# Rattus norvegicus LOC686349, Histone-lysine N-methyltransferase

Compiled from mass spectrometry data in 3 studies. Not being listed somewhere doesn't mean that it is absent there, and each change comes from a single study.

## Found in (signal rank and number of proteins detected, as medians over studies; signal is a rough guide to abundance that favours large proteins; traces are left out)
R28 cells  rank 1600 of 4200 (1 study)
INS-1 cells  rank 3200 of 5000 (1 study)

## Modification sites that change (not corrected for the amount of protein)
T90 phosphorylation (D4A9J4): hyperosmotic stress vs untreated — differentiated rat L6 myotubes — 2.9× lower (n=3)